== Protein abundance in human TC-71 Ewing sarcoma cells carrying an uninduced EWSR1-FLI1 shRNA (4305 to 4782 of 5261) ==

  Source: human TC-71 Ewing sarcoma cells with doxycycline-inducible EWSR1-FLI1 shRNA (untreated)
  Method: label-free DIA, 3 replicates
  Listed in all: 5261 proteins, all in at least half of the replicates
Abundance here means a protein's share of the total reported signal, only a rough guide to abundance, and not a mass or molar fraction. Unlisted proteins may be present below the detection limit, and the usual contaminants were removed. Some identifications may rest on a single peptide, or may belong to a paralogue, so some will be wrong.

Gene	Protein	Share (ppm)
PTRHD1	Putative peptidyl-tRNA hydrolase PTRHD1	6.4
CAAP1	Caspase activity and apoptosis inhibitor 1	6.4
NRF1	Nuclear respiratory factor 1	6.4
ALG2	Alpha-1,3/1,6-mannosyltransferase ALG2	6.4
EHD3	EH domain-containing protein 3	6.4
SP1	Transcription factor Sp1	6.4
TEX264	Testis-expressed protein 264	6.4
TDP1	Tyrosyl-DNA phosphodiesterase 1	6.3
INTS10	Integrator complex subunit 10	6.3
CDC42EP1	Cdc42 effector protein 1	6.3
GPATCH11	G patch domain-containing protein 11	6.3
DNASE2	Deoxyribonuclease-2-alpha	6.3
NFYA	Nuclear transcription factor Y subunit alpha	6.3
CHCHD7	Coiled-coil-helix-coiled-coil-helix domain-containing protein 7	6.3
SLU7	Pre-mRNA-splicing factor SLU7	6.3
ACP2	Lysosomal acid phosphatase	6.2
ZNF281	Zinc finger protein 281	6.2
PHACTR4	Phosphatase and actin regulator 4	6.2
MAEA	E3 ubiquitin-protein transferase MAEA	6.2
ERLEC1	Endoplasmic reticulum lectin 1	6.2
FCSK	L-fucose kinase	6.2
GPN3	GPN-loop GTPase 3	6.2
LRSAM1	E3 ubiquitin-protein ligase LRSAM1	6.2
COQ3	Ubiquinone biosynthesis O-methyltransferase, mitochondrial	6.2
NEK7	Serine/threonine-protein kinase Nek7	6.2
KCTD15	BTB/POZ domain-containing protein KCTD15	6.2
ABCC4	ATP-binding cassette sub-family C member 4	6.2
IFRD2	Interferon-related developmental regulator 2	6.2
CCNL1	Cyclin-L1	6.2
FNBP1L	Formin-binding protein 1-like	6.2
MBD2	Methyl-CpG-binding domain protein 2	6.1
SNAP23	Synaptosomal-associated protein 23	6.1
ABCC1	Multidrug resistance-associated protein 1	6.1
PEX6	Peroxisomal ATPase PEX6	6.1
RBM6	RNA-binding protein 6	6.1
SNCA	Alpha-synuclein	6.1
RBPJ	Recombining binding protein suppressor of hairless	6.1
PTPRS	Receptor-type tyrosine-protein phosphatase S	6.1
G6PC3	Glucose-6-phosphatase 3	6.1
MRPS33	Small ribosomal subunit protein mS33	6.1
NFATC2IP	NFATC2-interacting protein	6.1
DNAJC3	DnaJ homolog subfamily C member 3	6.1
PHYKPL	5-phosphohydroxy-L-lysine phospho-lyase	6
TCEAL4	Transcription elongation factor A protein-like 4	6
SREBF1	Sterol regulatory element-binding protein 1	6
ITPK1	Inositol-tetrakisphosphate 1-kinase	6
SMARCD3	SWI/SNF-related matrix-associated actin-dependent regulator of chromatin subfamily D member 3	6
KIF13A	Kinesin-like protein KIF13A	6
ACP3	Prostatic acid phosphatase	6
GLE1	mRNA export factor GLE1	6
GFM2	Ribosome-releasing factor 2, mitochondrial	6
CD46	Membrane cofactor protein	6
HMGXB3	HMG domain-containing protein 3	5.9
SERPINE2	Glia-derived nexin	5.9
PRSS8	Prostasin	5.9
GCA	Grancalcin	5.9
POLR2L	DNA-directed RNA polymerases I, II, and III subunit RPABC5	5.9
MOCS3	Adenylyltransferase and sulfurtransferase MOCS3	5.9
COMMD1	COMM domain-containing protein 1	5.9
GUK1	Guanylate kinase	5.9
LRCH1	Leucine-rich repeat and calponin homology domain-containing protein 1	5.9
RXRA	Retinoic acid receptor RXR-alpha	5.9
PCOLCE	Procollagen C-endopeptidase enhancer 1	5.9
MYADM	Myeloid-associated differentiation marker	5.9
TRMT5	tRNA (guanine(37)-N(1))-methyltransferase	5.9
PSME3IP1	PSME3-interacting protein	5.9
CLMP	CXADR-like membrane protein	5.8
TGM2	Protein-glutamine gamma-glutamyltransferase 2	5.8
YIPF4	Protein YIPF4	5.8
ABCC9	ATP-binding cassette sub-family C member 9	5.8
NRAS	GTPase NRas	5.8
KATNB1	Katanin p80 WD40 repeat-containing subunit B1	5.8
NSMCE4A	Non-structural maintenance of chromosomes element 4 homolog A	5.8
RBM33	RNA-binding protein 33	5.8
RBP1	Retinol-binding protein 1	5.8
AAGAB	Alpha- and gamma-adaptin-binding protein p34	5.8
PJA2	E3 ubiquitin-protein ligase Praja-2	5.8
NUDCD2	NudC domain-containing protein 2	5.7
LSM1	U6 snRNA-associated Sm-like protein LSm1	5.7
BICD2	Protein bicaudal D homolog 2	5.7
USP22	Ubiquitin carboxyl-terminal hydrolase 22	5.7
SPAG5	Sperm-associated antigen 5	5.7
PATZ1	POZ-, AT hook-, and zinc finger-containing protein 1	5.7
KATNAL1	Katanin p60 ATPase-containing subunit A-like 1	5.7
ARRB2	Beta-arrestin-2	5.7
ARFIP2	Arfaptin-2	5.7
SAP130	Histone deacetylase complex subunit SAP130	5.7
FGD1	FYVE, RhoGEF and PH domain-containing protein 1	5.7
DCAF8	DDB1- and CUL4-associated factor 8	5.7
YIF1B	Protein YIF1B	5.6
TPMT	Thiopurine S-methyltransferase	5.6
SV2A	Synaptic vesicle glycoprotein 2A	5.6
KIRREL1	Kin of IRRE-like protein 1	5.6
SDHC	Succinate dehydrogenase cytochrome b560 subunit, mitochondrial	5.6
AKT1	RAC-alpha serine/threonine-protein kinase	5.6
MT-ND2	NADH-ubiquinone oxidoreductase chain 2	5.6
PARD6B	Partitioning defective 6 homolog beta	5.6
SDF2L1	Stromal cell-derived factor 2-like protein 1	5.6
ZC3H8	Zinc finger CCCH domain-containing protein 8	5.6
HIKESHI	Protein Hikeshi	5.6
YIF1A	Protein YIF1A	5.5
OARD1	ADP-ribose glycohydrolase OARD1	5.5
COL5A2	Collagen alpha-2(V) chain	5.5
RGS10	Regulator of G-protein signaling 10	5.5
NOTCH2	Neurogenic locus notch homolog protein 2	5.5
MRPL57	Large ribosomal subunit protein mL63	5.5
ALX4	Homeobox protein aristaless-like 4	5.5
TSPAN5	Tetraspanin-5	5.5
SPP2	Secreted phosphoprotein 24	5.5
PTPRE	Receptor-type tyrosine-protein phosphatase epsilon	5.4
DCTD	Deoxycytidylate deaminase	5.4
UNK	RING finger protein unkempt homolog	5.4
HS6ST2	Heparan-sulfate 6-O-sulfotransferase 2	5.4
AHCYL2	Adenosylhomocysteinase 3	5.4
FLYWCH2	FLYWCH family member 2	5.4
DHTKD1	2-oxoadipate dehydrogenase complex component E1	5.4
MED27	Mediator of RNA polymerase II transcription subunit 27	5.4
ZCRB1	Zinc finger CCHC-type and RNA-binding motif-containing protein 1	5.4
HECW2	E3 ubiquitin-protein ligase HECW2	5.4
CD47	Leukocyte surface antigen CD47	5.4
MTM1	Myotubularin	5.3
SMAP2	Stromal membrane-associated protein 2	5.3
VPS53	Vacuolar protein sorting-associated protein 53 homolog	5.3
ERGIC2	Endoplasmic reticulum-Golgi intermediate compartment protein 2	5.3
CBX4	E3 SUMO-protein ligase CBX4	5.3
NENF	Neudesin	5.3
PCDHA13	Protocadherin alpha-13	5.3
ETHE1	Persulfide dioxygenase ETHE1, mitochondrial	5.3
KLC4	Kinesin light chain 4	5.3
BRK1	Protein BRICK1	5.3
CTSZ	Cathepsin Z	5.3
SYTL2	Synaptotagmin-like protein 2	5.2
SEPTIN4	Septin-4	5.2
CHD2	Chromodomain-helicase-DNA-binding protein 2	5.2
ATF2	Cyclic AMP-dependent transcription factor ATF-2	5.2
CDC42BPA	Serine/threonine-protein kinase MRCK alpha	5.2
NME2P1	Putative nucleoside diphosphate kinase	5.2
SNX7	Sorting nexin-7	5.2
SLC38A10	Solute carrier family 38 member 10	5.2
ALKBH5	RNA demethylase ALKBH5	5.2
CNPY4	Protein canopy homolog 4	5.2
TOX4	TOX high mobility group box family member 4	5.2
PNISR	Arginine/serine-rich protein PNISR	5.2
TM9SF1	Transmembrane 9 superfamily member 1	5.2
DSG2	Desmoglein-2	5.2
BUD13	BUD13 homolog	5.2
ACTR6	Actin-related protein 6	5.2
CP	Ceruloplasmin	5.2
EBF3	Transcription factor COE3	5.2
MRPL50	Large ribosomal subunit protein mL50	5.2
CDCA5	Sororin	5.1
RXRB	Retinoic acid receptor RXR-beta	5.1
CRIPT	Cysteine-rich PDZ-binding protein	5.1
ARSB	Arylsulfatase B	5.1
PRPF39	Pre-mRNA-processing factor 39	5.1
DPY30	Protein dpy-30 homolog	5.1
MAP2K3	Dual specificity mitogen-activated protein kinase kinase 3	5.1
CNKSR2	Connector enhancer of kinase suppressor of ras 2	5.1
FYCO1	FYVE and coiled-coil domain-containing protein 1	5.1
NUDT16L1	Tudor-interacting repair regulator protein	5.1
SIGLEC9	Sialic acid-binding Ig-like lectin 9	5.1
NEDD4	E3 ubiquitin-protein ligase NEDD4	5.1
CNRIP1	CB1 cannabinoid receptor-interacting protein 1	5.1
TSR2	Pre-rRNA-processing protein TSR2 homolog	5
MRFAP1	MORF4 family-associated protein 1	5
SLC43A2	Large neutral amino acids transporter small subunit 4	5
NIBAN1	Protein Niban 1	5
UBR2	E3 ubiquitin-protein ligase UBR2	5
FBXO3	F-box only protein 3	5
PHF23	PHD finger protein 23	5
C5orf22	UPF0489 protein C5orf22	5
SMC6	Structural maintenance of chromosomes protein 6	5
CEBPB	CCAAT/enhancer-binding protein beta	5
UGT8	2-hydroxyacylsphingosine 1-beta-galactosyltransferase	5
WAC	WW domain-containing adapter protein with coiled-coil	5
AMER2	APC membrane recruitment protein 2	5
HTRA2	Serine protease HTRA2, mitochondrial	5
ADGRG2	Adhesion G-protein coupled receptor G2	5
CNTN1	Contactin-1	4.9
PEX3	Peroxisomal biogenesis factor 3	4.9
PDP1	[Pyruvate dehydrogenase [acetyl-transferring]]-phosphatase 1, mitochondrial	4.9
EGFL7	Epidermal growth factor-like protein 7	4.9
GTF2IRD1	General transcription factor II-I repeat domain-containing protein 1	4.9
TMEM106B	Transmembrane protein 106B	4.9
PARD3B	Partitioning defective 3 homolog B	4.9
HINT2	Adenosine 5'-monophosphoramidase HINT2	4.9
DOLPP1	Dolichyldiphosphatase 1	4.9
LSM3	U6 snRNA-associated Sm-like protein LSm3	4.9
NUBPL	Iron-sulfur cluster transfer protein NUBPL	4.9
IGFBP2	Insulin-like growth factor-binding protein 2	4.9
FAM133B	Protein FAM133B	4.9
RPAP1	RNA polymerase II-associated protein 1	4.9
TAF2	Transcription initiation factor TFIID subunit 2	4.9
TPST1	Protein-tyrosine sulfotransferase 1	4.8
RAB3A	Ras-related protein Rab-3A	4.8
FAHD2A	Oxaloacetate tautomerase FAHD2A, mitochondrial	4.8
ITPR1	Inositol 1,4,5-trisphosphate-gated calcium channel ITPR1	4.8
C3orf38	Uncharacterized protein C3orf38	4.8
COQ8B	Atypical kinase COQ8B, mitochondrial	4.8
PFDN6	Prefoldin subunit 6	4.8
LAMTOR4	Ragulator complex protein LAMTOR4	4.8
RNF25	E3 ubiquitin-protein ligase RNF25	4.8
TOM1	Target of Myb1 membrane trafficking protein	4.8
GSTZ1	Maleylacetoacetate isomerase	4.8
GTPBP3	5-taurinomethyluridine-[tRNA] synthase subunit GTPB3, mitochondrial	4.8
DDAH2	Putative hydrolase DDAH2	4.8
ITPRID2	Protein ITPRID2	4.7
LENG9	Leukocyte receptor cluster member 9	4.7
ZNF217	Zinc finger protein 217	4.7
NKAP	NF-kappa-B-activating protein	4.7
CREG1	Protein CREG1	4.7
LAMTOR2	Ragulator complex protein LAMTOR2	4.7
TSC22D4	TSC22 domain family protein 4	4.7
CCDC134	Coiled-coil domain-containing protein 134	4.7
PAM16	Mitochondrial import inner membrane translocase subunit TIM16	4.7
PEA15	Astrocytic phosphoprotein PEA-15	4.6
YIPF5	Protein YIPF5	4.6
ZFPL1	Zinc finger protein-like 1	4.6
EDEM3	ER degradation-enhancing alpha-mannosidase-like protein 3	4.6
BRD7	Bromodomain-containing protein 7	4.6
TERF2	Telomeric repeat-binding factor 2	4.6
POM121C	Nuclear envelope pore membrane protein POM 121C	4.6
ERCC1	DNA excision repair protein ERCC-1	4.6
GBP1	Guanylate-binding protein 1	4.6
IVNS1ABP	Influenza virus NS1A-binding protein	4.6
UNC119	Protein unc-119 homolog A	4.6
SPC25	Kinetochore protein Spc25	4.6
C11orf54	Ester hydrolase C11orf54	4.5
FN3K	Fructosamine-3-kinase	4.5
MAZ	Myc-associated zinc finger protein	4.5
LEG1	Protein LEG1 homolog	4.5
MED30	Mediator of RNA polymerase II transcription subunit 30	4.5
OXSM	3-oxoacyl-[acyl-carrier-protein] synthase, mitochondrial	4.5
QSOX1	Sulfhydryl oxidase 1	4.5
DYNLL2	Dynein light chain 2, cytoplasmic	4.5
SLC7A6	Y+L amino acid transporter 2	4.5
KGD4	Alpha-ketoglutarate dehydrogenase component 4	4.5
FBLN1	Fibulin-1	4.5
PAPSS2	Bifunctional 3'-phosphoadenosine 5'-phosphosulfate synthase 2	4.5
ARR3	Arrestin-C	4.5
PIP5K1A	Phosphatidylinositol 4-phosphate 5-kinase type-1 alpha	4.5
YIPF3	Protein YIPF3	4.5
TSPAN6	Tetraspanin-6	4.4
CHMP1B	Charged multivesicular body protein 1b	4.4
C8orf82	UPF0598 protein C8orf82	4.4
NANP	N-acylneuraminate-9-phosphatase	4.4
NAV1	Neuron navigator 1	4.4
PLXDC1	Plexin domain-containing protein 1	4.4
ARHGEF15	Rho guanine nucleotide exchange factor 15	4.4
OPA3	Optic atrophy 3 protein	4.4
MTG1	Mitochondrial ribosome-associated GTPase 1	4.4
POGK	Pogo transposable element with KRAB domain	4.4
BEND3	BEN domain-containing protein 3	4.4
PIP4P1	Type 1 phosphatidylinositol 4,5-bisphosphate 4-phosphatase	4.4
ME3	NADP-dependent malic enzyme, mitochondrial	4.4
NOMO1	BOS complex subunit NOMO1	4.4
CHEK1	Serine/threonine-protein kinase Chk1	4.4
TACC2	Transforming acidic coiled-coil-containing protein 2	4.4
GGA1	ADP-ribosylation factor-binding protein GGA1	4.3
C17orf75	Protein Njmu-R1	4.3
RBL1	Retinoblastoma-like protein 1	4.3
SALL2	Sal-like protein 2	4.3
TDRD3	Tudor domain-containing protein 3	4.3
REEP4	Receptor expression-enhancing protein 4	4.3
VIPAS39	Spermatogenesis-defective protein 39 homolog	4.2
PHOSPHO1	Phosphoethanolamine/phosphocholine phosphatase	4.2
TRAPPC5	Trafficking protein particle complex subunit 5	4.2
HPS6	BLOC-2 complex member HPS6	4.2
B3GAT3	Galactosylgalactosylxylosylprotein 3-beta-glucuronosyltransferase 3	4.2
MT-CO3	Cytochrome c oxidase subunit 3	4.2
GMPR	GMP reductase 1	4.2
NEGR1	Neuronal growth regulator 1	4.2
LYST	Lysosomal-trafficking regulator	4.2
RNF138	E3 ubiquitin-protein ligase RNF138	4.2
PTCD1	Pentatricopeptide repeat-containing protein 1, mitochondrial	4.2
UQCC2	Ubiquinol-cytochrome c reductase complex assembly factor 2	4.2
RBM20	RNA-binding protein 20	4.2
SLC33A1	Acetyl-coenzyme A transporter 1	4.2
CLN5	Bis(monoacylglycero)phosphate synthase CLN5	4.2
AGA	N(4)-(beta-N-acetylglucosaminyl)-L-asparaginase	4.1
KLB	Beta-klotho	4.1
MT-ND6	NADH-ubiquinone oxidoreductase chain 6	4.1
ITPR3	Inositol 1,4,5-trisphosphate-gated calcium channel ITPR3	4.1
RAI1	Retinoic acid-induced protein 1	4.1
PKP2	Plakophilin-2	4.1
TUBGCP6	Gamma-tubulin complex component 6	4.1
MEX3A	RNA-binding protein MEX3A	4.1
WDR13	WD repeat-containing protein 13	4.1
WNK1	Serine/threonine-protein kinase WNK1	4.1
WLS	Protein wntless homolog	4.1
DNAJC5	DnaJ homolog subfamily C member 5	4.1
CAPN7	Calpain-7	4.1
CSPG4	Chondroitin sulfate proteoglycan 4	4.1
SH3BGRL	Adapter SH3BGRL	4.1
DPY19L1	Protein C-mannosyl-transferase DPY19L1	4.1
MTERF3	Transcription termination factor 3, mitochondrial	4.1
YEATS2	YEATS domain-containing protein 2	4
WDR54	WD repeat-containing protein 54	4
ZNRD2	Protein ZNRD2	4
PRCC	Proline-rich protein PRCC	4
WDR37	WD repeat-containing protein 37	4
ROBO2	Roundabout homolog 2	4
ARFGEF1	Brefeldin A-inhibited guanine nucleotide-exchange protein 1	4
UBE2D2	Ubiquitin-conjugating enzyme E2 D2	4
SLC25A32	Solute carrier family 25 member 32	4
BCL7B	B-cell CLL/lymphoma 7 protein family member B	4
CYBRD1	Plasma membrane ascorbate-dependent reductase CYBRD1	4
ATE1	Arginyl-tRNA--protein transferase 1	4
JTB	Protein JTB	4
MVK	Mevalonate kinase	3.9
DGKB	Diacylglycerol kinase beta	3.9
GDE1	Glycerophosphodiester phosphodiesterase 1	3.9
DDR2	Discoidin domain-containing receptor 2	3.9
KDELR2	ER lumen protein-retaining receptor 2	3.9
CCDC8	Coiled-coil domain-containing protein 8	3.9
PPP6R2	Serine/threonine-protein phosphatase 6 regulatory subunit 2	3.9
MFSD1	Lysosomal dipeptide transporter MFSD1	3.9
ABI2	Abl interactor 2	3.9
SYNGR1	Synaptogyrin-1	3.9
ZNF280D	Zinc finger protein 280D	3.9
INO80	Chromatin-remodeling ATPase INO80	3.9
LSM8	U6 snRNA-associated Sm-like protein LSm8	3.9
MAPK9	Mitogen-activated protein kinase 9	3.8
NPAS2	Neuronal PAS domain-containing protein 2	3.8
TSSC4	U5 small nuclear ribonucleoprotein TSSC4	3.8
B4GALT1	Beta-1,4-galactosyltransferase 1	3.8
SUPT4H1	Transcription elongation factor SPT4	3.8
CEP97	Centrosomal protein of 97 kDa	3.8
C18orf21	UPF0711 protein C18orf21	3.8
STX10	Syntaxin-10	3.8
NCOA6	Nuclear receptor coactivator 6	3.8
RFXAP	Regulatory factor X-associated protein	3.8
RIN1	Ras and Rab interactor 1	3.8
SETMAR	Histone-lysine N-methyltransferase SETMAR	3.8
ZGPAT	Zinc finger CCCH-type with G patch domain-containing protein	3.8
PMS1	PMS1 protein homolog 1	3.8
SNAPIN	SNARE-associated protein Snapin	3.8
SORBS1	Sorbin and SH3 domain-containing protein 1	3.8
BCL11B	B-cell lymphoma/leukemia 11B	3.7
MID1	E3 ubiquitin-protein ligase Midline-1	3.7
GTF2A2	Transcription initiation factor IIA subunit 2	3.7
HMGXB4	HMG domain-containing protein 4	3.7
PTP4A2	Protein tyrosine phosphatase type IVA 2	3.7
HPCAL1	Hippocalcin-like protein 1	3.7
PMS2	Mismatch repair endonuclease PMS2	3.7
EPC1	Enhancer of polycomb homolog 1	3.7
LTBR	Tumor necrosis factor receptor superfamily member 3	3.7
ALOXE3	Hydroperoxide isomerase ALOXE3	3.7
L1CAM	Neural cell adhesion molecule L1	3.7
CAMK1	Calcium/calmodulin-dependent protein kinase type 1	3.7
CCNDBP1	Cyclin-D1-binding protein 1	3.7
FAM114A2	Protein FAM114A2	3.7
ITM2B	Integral membrane protein 2B	3.7
TGS1	Trimethylguanosine synthase	3.7
MIS18BP1	Mis18-binding protein 1	3.7
BACE2	Beta-secretase 2	3.7
MAP4K5	Mitogen-activated protein kinase kinase kinase kinase 5	3.7
POP4	Ribonuclease P protein subunit p29	3.7
FHL5	Four and a half LIM domains protein 5	3.7
ADAMTS4	A disintegrin and metalloproteinase with thrombospondin motifs 4	3.6
KIF13B	Kinesin-like protein KIF13B	3.6
PURA	Transcriptional activator protein Pur-alpha	3.6
ACTB	Actin, cytoplasmic 1	3.6
PRUNE1	Exopolyphosphatase PRUNE1	3.6
PHPT1	14 kDa phosphohistidine phosphatase	3.6
ELP6	Elongator complex protein 6	3.6
YTHDF1	YTH domain-containing family protein 1	3.6
FER	Tyrosine-protein kinase Fer	3.6
TBC1D23	TBC1 domain family member 23	3.6
SMAD2	Mothers against decapentaplegic homolog 2	3.6
CBX2	Chromobox protein homolog 2	3.6
SLC27A2	Long-chain fatty acid transport protein 2	3.6
LSM6	U6 snRNA-associated Sm-like protein LSm6	3.6
COX7B	Cytochrome c oxidase subunit 7B, mitochondrial	3.6
FBXW2	F-box/WD repeat-containing protein 2	3.6
GUF1	Translation factor GUF1, mitochondrial	3.5
MPRIP	Myosin phosphatase Rho-interacting protein	3.5
PEX10	Peroxisome biogenesis factor 10	3.5
MMAB	Corrinoid adenosyltransferase MMAB	3.5
SETD7	Histone-lysine N-methyltransferase SETD7	3.5
MX2	Interferon-induced GTP-binding protein Mx2	3.5
TMEM222	Transmembrane protein 222	3.5
WARS2	Tryptophan--tRNA ligase, mitochondrial	3.5
UBR3	E3 ubiquitin-protein ligase UBR3	3.5
BCR	Breakpoint cluster region protein	3.5
CASP2	Caspase-2	3.5
TMEM179B	Transmembrane protein 179B	3.5
TMEM128	Transmembrane protein 128	3.5
FNDC3B	Fibronectin type III domain-containing protein 3B	3.5
ZNF24	Zinc finger protein 24	3.5
COX7C	Cytochrome c oxidase subunit 7C, mitochondrial	3.5
FHIP2A	FHF complex subunit HOOK interacting protein 2A	3.5
LMF2	Lipase maturation factor 2	3.4
METTL15	12S rRNA N(4)-cytidine methyltransferase METTL15	3.4
ADPRH	ADP-ribosylhydrolase ARH1	3.4
GCSH	Glycine cleavage system H protein, mitochondrial	3.4
DENND5A	DENN domain-containing protein 5A	3.4
MPC2	Mitochondrial pyruvate carrier 2	3.4
SLC35F6	Solute carrier family 35 member F6	3.4
EPG5	Ectopic P granules protein 5 homolog	3.4
EZH1	Histone-lysine N-methyltransferase EZH1	3.4
SHANK2	SH3 and multiple ankyrin repeat domains protein 2	3.4
MED15	Mediator of RNA polymerase II transcription subunit 15	3.4
PIP4K2A	Phosphatidylinositol 5-phosphate 4-kinase type-2 alpha	3.4
RBBP8	DNA endonuclease RBBP8	3.4
RTKN	Rhotekin	3.4
GPR180	Integral membrane protein GPR180	3.4
ADAP2	Arf-GAP with dual PH domain-containing protein 2	3.4
GLRX	Glutaredoxin-1	3.4
MMP14	Matrix metalloproteinase-14	3.4
WASHC2C	WASH complex subunit 2C	3.4
PPP1R9A	Neurabin-1	3.3
STON1	Stonin-1	3.3
NCKAP1L	Nck-associated protein 1-like	3.3
NEPRO	Nucleolus and neural progenitor protein	3.3
SLC25A19	Mitochondrial thiamine pyrophosphate carrier	3.3
SLC39A10	Zinc transporter ZIP10	3.3
STX18	Syntaxin-18	3.3
HDAC3	Histone deacetylase 3	3.3
ATF7	Cyclic AMP-dependent transcription factor ATF-7	3.3
LDLR	Low-density lipoprotein receptor	3.3
AP1S2	AP-1 complex subunit sigma-2	3.3
ZNF516	Zinc finger protein 516	3.3
CLASRP	CLK4-associating serine/arginine rich protein	3.3
CUEDC2	CUE domain-containing protein 2	3.3
MPV17	Mitochondrial inner membrane protein Mpv17	3.3
TMEM168	Transmembrane protein 168	3.2
CREBBP	CREB-binding protein	3.2
MPLKIP	M-phase-specific PLK1-interacting protein	3.2
TPM2	Tropomyosin beta chain	3.2
PAXIP1	PAX-interacting protein 1	3.2
ALOX5	Polyunsaturated fatty acid 5-lipoxygenase	3.2
RBM7	RNA-binding protein 7	3.2
RABL3	Rab-like protein 3	3.2
HELZ2	3'-5' exoribonuclease HELZ2	3.2
ARK2N	Protein ARK2N	3.2
CFAP74	Cilia- and flagella-associated protein 74	3.2
POLE2	DNA polymerase epsilon subunit 2	3.1
PRKAR1B	cAMP-dependent protein kinase type I-beta regulatory subunit	3.1
TDG	G/T mismatch-specific thymine DNA glycosylase	3.1
CADPS2	Calcium-dependent secretion activator 2	3.1
RFT1	Man(5)GlcNAc(2)-PP-dolichol translocation protein RFT1	3.1
POLE4	DNA polymerase epsilon subunit 4	3.1
ZCCHC17	Zinc finger CCHC domain-containing protein 17	3.1
RAB2B	Ras-related protein Rab-2B	3.1
UBE2A	Ubiquitin-conjugating enzyme E2 A	3.1
TENT4B	Terminal nucleotidyltransferase 4B	3.1
KAT8	Histone acetyltransferase KAT8	3.1
ITGAM	Integrin alpha-M	3.1
GEMIN8	Gem-associated protein 8	3.1
SH3BGRL3	SH3 domain-binding glutamic acid-rich-like protein 3	3.1
ERCC4	DNA repair endonuclease XPF	3.1
ARF3	ADP-ribosylation factor 3	3.1
RBMS1	RNA-binding motif, single-stranded-interacting protein 1	3.1
ANO10	Anoctamin-10	3.1
NUMBL	Numb-like protein	3.1
NAT14	Probable N-acetyltransferase 14	3.1
ANKRD52	Serine/threonine-protein phosphatase 6 regulatory ankyrin repeat subunit C	3
MTX3	Metaxin-3	3
HDHD3	Haloacid dehalogenase-like hydrolase domain-containing protein 3	3
TMEM201	Transmembrane protein 201	3
CEP41	Centrosomal protein of 41 kDa	3
UQCRH	Cytochrome b-c1 complex subunit 6, mitochondrial	3
POU2F1	POU domain, class 2, transcription factor 1	3
VPS37B	Vacuolar protein sorting-associated protein 37B	3
SYNPR	Synaptoporin	3
SLAIN2	SLAIN motif-containing protein 2	3
PSD4	PH and SEC7 domain-containing protein 4	3
HLA-A	HLA class I histocompatibility antigen, A alpha chain	3
ATP2B3	Plasma membrane calcium-transporting ATPase 3	3
TMEM223	Transmembrane protein 223	3
GPAT3	Glycerol-3-phosphate acyltransferase 3	3
ZNF346	Zinc finger protein 346	3
MLST8	Target of rapamycin complex subunit LST8	3
PHKB	Phosphorylase b kinase regulatory subunit beta	3
KLF16	Krueppel-like factor 16	3
PPP1R18	Phostensin	3
TRMT11	tRNA (guanine(10)-N(2))-methyltransferase TRMT11	2.9